## Mus musculus Tfam – Transcription factor A, mitochondrial (entries 1 to 201 of 403)

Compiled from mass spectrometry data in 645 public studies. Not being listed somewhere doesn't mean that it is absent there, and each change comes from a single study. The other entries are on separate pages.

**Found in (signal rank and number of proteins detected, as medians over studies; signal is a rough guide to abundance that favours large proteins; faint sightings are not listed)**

- cardiomyocytes  #460 of 5800 (2 studies, 280 to 640)
- muscle-tendon junction  #360 of 3400 (1 study)
- late 2-cell embryo  #500 of 5200 (2 studies, 260 to 740)
- kidney tubules  #580 of 6100 (2 studies, 500 to 650)
- late 1-cell embryo  #540 of 5200 (2 studies, 270 to 810)
- B cells  #600 of 6000 (3 studies, 360 to 2400)
- intestinal crypts  #510 of 4100 (1 study)
- marginal zone B cells  #560 of 4900 (1 study)
- splenic marginal zone B cells  #560 of 4900 (1 study)
- lymph node T cells  #680 of 7000 (1 study)
- hepatocytes  #600 of 5300 (4 studies, 540 to 1400)
- MII oocytes  #510 of 3800 (4 studies, 300 to 750)
- oocytes  #410 of 2000 (7 studies, 250 to 1200)
- NSC-34 cells  #750 of 6300 (1 study)
- morula  #540 of 3300 (3 studies, 290 to 590)
- 4-cell embryo  #440 of 2000 (3 studies, 260 to 650)
- diaphragm  #750 of 6100 (1 study)
- 8-cell embryo  #480 of 2400 (3 studies, 220 to 630)
- left ventricle  #690 of 4700 (6 studies, 370 to 790)
- pancreatic cancer cells  #850 of 7100 (1 study)
- Neuro-2a cells  #870 of 6900 (3 studies, 620 to 910)
- right ventricle  #730 of 4800 (4 studies, 610 to 820)
- spleen B cells  #820 of 5900 (2 studies, 750 to 880)
- skeletal muscle fibers  #460 of 1800 (1 study)
- gastric epithelial cells  #700 of 4400 (1 study)
- peritoneal exudate cells  #750 of 4700 (1 study)
- soleus muscle  #770 of 4500 (6 studies, 480 to 1300)
- T cells  #810 of 5100 (4 studies, 470 to 2100)
- 1-cell embryo  #510 of 2000 (2 studies, 450 to 570)
- LLC cells  #850 of 5500 (1 study)
- 2-cell embryo  #490 of 1800 (2 studies, 480 to 510)
- colon epithelium (Mus musculus with Citrobacter rodentium)  #940 of 6300 (1 study)
- spinal cord stem cell cultures  #850 of 4900 (1 study)
- abscess interface (Mus musculus with Staphylococcus aureus)  #570 of 2200 (1 study)
- hepatoma cells  #1200 of 8600 (1 study)
- embryo  #940 of 5400 (2 studies, 310 to 1600)
- metaphase II oocytes  #530 of 1600 (1 study)
- extensor digitorum longus muscle  #760 of 3400 (2 studies, 540 to 990)
- brown adipose tissue  #900 of 4600 (9 studies, middle half 710 to 1100)
- intestine  #1200 of 7600 (3 studies, 1100 to 1500)
- GT1-7 cells  #870 of 4200 (1 study)
- lung adenocarcinoma cells  #1000 of 5500 (1 study)
- heart left ventricle  #720 of 2900 (7 studies, 370 to 1500)
- heart  #810 of 3500 (34 studies, middle half 430 to 1000)
- blastocyst  #910 of 4300 (4 studies, 300 to 1800)
- pancreatic islets  #1100 of 5900 (5 studies, 480 to 1700)
- heart infarct border zone  #760 of 2900 (1 study)
- CGR8 cells  #1100 of 6000 (1 study)
- hematopoietic progenitor cells  #1200 of 6600 (1 study)
- intestinal epithelial cells  #1300 of 7300 (1 study)
- cultured hippocampal neurons  #990 of 4400 (1 study)
- B16 cells  #1100 of 5600 (1 study)
- spermatogonia  #1200 of 5900 (2 studies, 1000 to 1300)
- MH22a cells  #1200 of 6300 (1 study)
- reprogrammed hepatocytes  #960 of 3800 (1 study)
- somites  #1400 of 7500 (1 study)
- skeletal muscle  #900 of 3200 (14 studies, middle half 780 to 1200)
- anterior presomitic mesoderm  #1400 of 7500 (1 study)
- hippocampal neurons  #1400 of 8000 (1 study)
- kidney glomerulus  #1500 of 8800 (1 study)
- large intestine  #1400 of 7300 (1 study)
- BMA3.1A7 cells  #1200 of 5500 (1 study)
- spermatocytes  #1400 of 7000 (1 study)
- posterior presomitic mesoderm  #1400 of 7400 (1 study)
- thalamus  #1500 of 8800 (1 study)
- thymus  #1400 of 7800 (3 studies, 1400 to 1900)
- activated B cells  #1500 of 7800 (2 studies)
- kidney  #1200 of 5100 (25 studies, middle half 740 to 1400)
- full-grown oocytes  #960 of 3200 (2 studies, 610 to 1300)
- thoracic aorta  #1500 of 7900 (1 study)
- muscle  #1000 of 3500 (2 studies, 860 to 1200)
- small intestine epithelium  #1100 of 4200 (2 studies, 940 to 1300)
- naive CD8+ T cells  #1200 of 4700 (2 studies)
- flexor digitorum brevis muscle  #710 of 1700 (1 study)
- tendon  #1000 of 3600 (1 study)
- CD4+ T cells  #1400 of 6100 (9 studies, middle half 630 to 1600)
- γδT17 cells  #1400 of 6100 (1 study)
- leukemia stem cells  #1400 of 6100 (2 studies, 910 to 1800)
- Th17 cells  #1200 of 4600 (2 studies, 490 to 1900)
- liver  #1200 of 4800 (87 studies, middle half 870 to 1400)
- mIMCD-3 cells  #1300 of 5100 (2 studies, 1100 to 1500)
- splenic red pulp macrophages  #1400 of 6400 (1 study)
- colon epithelial cells  #1400 of 5800 (4 studies, 1100 to 1800)
- bone marrow inflammatory monocytes  #1500 of 6700 (1 study)
- spleen  #1500 of 6800 (10 studies, middle half 1100 to 2000)
- right atrium  #1400 of 5500 (2 studies, 910 to 1800)
- immortalized bone marrow-derived macrophages  #1300 of 5400 (2 studies, 860 to 1800)
- prefrontal cortex  #1400 of 5600 (4 studies, 1100 to 2700)
- fibroblasts  #1500 of 6400 (2 studies, 890 to 2100)
- Purkinje cells  #960 of 2600 (1 study)
- RAW264.7 cells  #1300 of 5100 (4 studies, 770 to 2200)
- testis  #1400 of 5900 (7 studies, 1100 to 2500)
- germinal vesicle oocytes  #1100 of 3800 (2 studies, 450 to 1800)
- left atrium  #1400 of 5300 (2 studies, 860 to 1900)
- liver sinusoidal endothelial cells  #1500 of 6500 (1 study)
- jejunum  #1600 of 6700 (2 studies, 1400 to 1700)
- CD8+ T cells  #1500 of 6600 (13 studies, middle half 1100 to 1800)
- gastrocnemius muscle  #1100 of 3100 (6 studies, 960 to 1900)
- liver-recruited macrophages  #1300 of 4600 (1 study)
- striatum  #1500 of 5700 (5 studies, 1100 to 2600)
- Renca cells  #590 of 920 (1 study)
- quadriceps muscle  #1200 of 4000 (3 studies, 440 to 1300)
- subcutaneous adipose tissue  #1800 of 8700 (1 study)
- J774A.1 cells  #1500 of 5900 (1 study)
- lung fibroblasts  #1700 of 7100 (1 study)
- cortical neurons  #1500 of 6000 (5 studies, 920 to 2800)
- adipose tissue  #1600 of 6500 (1 study)
- ventral tegmental area  #1100 of 3200 (1 study)
- primary hepatocytes  #1400 of 4900 (2 studies, 1000 to 1800)
- brain endothelial cells  #1300 of 4300 (5 studies, 1200 to 1800)
- sperm  #1300 of 4200 (3 studies, 1100 to 2100)
- pluripotent stem cells  #1700 of 7000 (1 study)
- back skin dermis  #910 of 1900 (1 study)
- gastruloids  #1500 of 5000 (1 study)
- skin fibroblasts  #1500 of 5400 (1 study)
- hypothalamus  #1700 of 6300 (5 studies, 690 to 2100)
- forebrain  #1900 of 7600 (1 study)
- cortical cultures  #1100 of 2700 (2 studies, 590 to 1600)
- intestinal organoids  #1500 of 4600 (3 studies, 930 to 1600)
- oocytes and preimplantation embryos  #1100 of 2600 (1 study)
- colon crypt stem cells  #880 of 1600 (1 study)
- lung tumor  #1600 of 5000 (2 studies, 1300 to 1800)
- head  #1700 of 5800 (1 study)
- naive CD4+ T cells  #1200 of 3100 (3 studies, 1000 to 1600)
- embryo head  #1900 of 7400 (1 study)
- primary myoblasts  #1600 of 5000 (2 studies, 1100 to 2100)
- pancreas  #1900 of 7400 (2 studies, 1900 to 2000)
- round spermatids  #1800 of 6100 (2 studies, 1400 to 2100)
- Hoxb8-FL cells  #1200 of 2600 (1 study)
- femur  #1800 of 6200 (1 study)
- muscle stem cells  #1700 of 5900 (2 studies, 1500 to 2000)
- cerebellum  #1400 of 3600 (9 studies, middle half 890 to 2200)
- mesangial cells  #1400 of 3500 (1 study)
- visceral adipose tissue  #2100 of 8700 (1 study)
- cancer-associated fibroblasts  #1700 of 5500 (1 study)
- brain  #1700 of 5500 (34 studies, middle half 1400 to 2000)
- gonadal adipose tissue  #1900 of 6400 (1 study)
- proximal colon  #1800 of 5900 (1 study)
- bone marrow pro/pre-B cells  #1500 of 4200 (1 study)
- lens  #1300 of 3100 (2 studies, 1200 to 1300)
- colon absorptive progenitor cells  #950 of 1600 (1 study)
- ileum  #1800 of 6100 (1 study)
- mini-oocytes  #1800 of 6000 (1 study)
- cortical cultures (Mus musculus with Human alphaherpesvirus 1)  #1500 of 4100 (1 study)
- tibialis anterior muscle  #1200 of 2400 (2 studies, 870 to 1500)
- ML-1 cells  #2000 of 7000 (1 study)
- Y1 cells  #1400 of 3400 (1 study)
- Paneth cells (Mus musculus with Salmonella enterica)  #1600 of 4600 (1 study)
- glomerulus  #1600 of 4200 (3 studies, 860 to 1800)
- Hepa 1-6 cells  #1900 of 6100 (2 studies, 910 to 2900)
- glomerular endothelial cells  #1600 of 4000 (1 study)
- distal colon  #1900 of 6000 (1 study)
- IMG microglial cells  #2200 of 7700 (2 studies, 1800 to 2500)
- MEF cells  #1800 of 5100 (1 study)
- embryonic stem cells  #1800 of 5000 (24 studies, middle half 1200 to 1900)
- Paneth cells  #1700 of 4600 (1 study)
- blood basophils  #1500 of 3700 (1 study)
- stomach  #2200 of 7700 (3 studies, 1700 to 2200)
- forearm bone  #2000 of 6400 (1 study)
- colon  #2300 of 8200 (4 studies, 1400 to 2400)
- ear dermis  #1100 of 2000 (1 study)
- pelvis  #2000 of 6100 (1 study)
- BV-2 cells  #2000 of 6200 (3 studies, 1900 to 2100)
- microglia  #2000 of 6000 (9 studies, middle half 1300 to 2400)
- retina  #1700 of 4500 (9 studies, middle half 1400 to 2200)
- Hoxb8 progenitor cells  #1800 of 4800 (1 study)
- pancreatic epithelial cells  #1900 of 5400 (1 study)
- bone marrow-derived macrophages  #2000 of 6200 (7 studies, 1500 to 4400)
- lung  #1800 of 5000 (17 studies, middle half 1500 to 2300)
- small intestine  #2000 of 6000 (2 studies, 1400 to 2600)
- ovary  #2200 of 6900 (2 studies, 1700 to 2600)
- NIH-3T3 cells  #1800 of 4900 (7 studies, 1400 to 2400)
- cerebral cortex  #2000 of 5600 (12 studies, middle half 1800 to 2300)
- EpH4 cells  #1100 of 1800 (1 study)
- colon enterocytes  #1000 of 1500 (1 study)
- hippocampus  #1800 of 4700 (30 studies, middle half 1500 to 2200)
- frontal cortex  #1700 of 4200 (1 study)
- neural retina  #2100 of 6200 (2 studies, 720 to 3500)
- alveolar type 2 cells  #1600 of 3700 (1 study)
- type II pneumocytes  #1100 of 1600 (1 study)
- pancreatic cancer organoids  #1900 of 5100 (1 study)
- splenic CD4+ T cells  #1100 of 1700 (1 study)
- B16-F10 cells  #2300 of 7400 (1 study)
- AML12 cells  #2100 of 5800 (2 studies, 1500 to 2600)
- triceps brachii muscle  #1200 of 2000 (1 study)
- cardiac outflow tract  #2200 of 6200 (1 study)
- dorsal root ganglion  #2400 of 7900 (3 studies, 1800 to 2900)
- kidney (Mus musculus with Mouse kidney parvovirus)  #1300 of 2100 (1 study)
- astrocytes  #2300 of 6800 (2 studies, 1300 to 3300)
- pre-B cells  #1500 of 3000 (2 studies, 1400 to 1600)
- LM3 cells  #2100 of 5800 (1 study)
- bEnd.3 cells  #2100 of 5300 (2 studies, 1900 to 2200)
- blood progenitor cells  #2600 of 8300 (1 study)
- cortex  #2100 of 5400 (2 studies, 1900 to 2300)
- cecum  #1900 of 4200 (1 study)
- kidney medullary cells  #1900 of 4200 (1 study)
- circle of Willis  #1800 of 4000 (1 study)
- Th2 cells  #2500 of 7200 (2 studies, 1700 to 3200)
- small cell lung cancer cells  #2200 of 5700 (1 study)
- embryonic fibroblasts  #2200 of 5500 (21 studies, middle half 1700 to 2600)
- gonadal white adipocytes  #2600 of 7600 (1 study)